acp2 Lysosomal acid phosphatase, Danio rerio

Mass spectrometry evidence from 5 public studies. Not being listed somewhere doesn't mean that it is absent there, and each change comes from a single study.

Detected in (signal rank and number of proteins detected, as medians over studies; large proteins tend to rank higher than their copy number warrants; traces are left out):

• liver	#2600 of 5200 (1 study)
• larval trunk	#2800 of 5700 (1 study)
• larva	#3000 of 6000 (1 study)
• atrium	#3300 of 5300 (1 study)
• ventricle	#3200 of 5000 (1 study)

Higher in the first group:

• day 14 (stationary phase) vs day 8 (exponential phase) [zebrafish PAC2 embryonic cell line cultured cells]: 2.3x (n=4)
• day 28 (late stationary phase) vs day 4 (early exponential phase) [zebrafish PAC2 embryonic cell line cultured cells]: 5.5x (n=3)
• day 18 (early stationary phase) vs day 7 (mid-exponential phase) [zebrafish PAC2 embryonic cell line cultured cells]: 4x (n=3)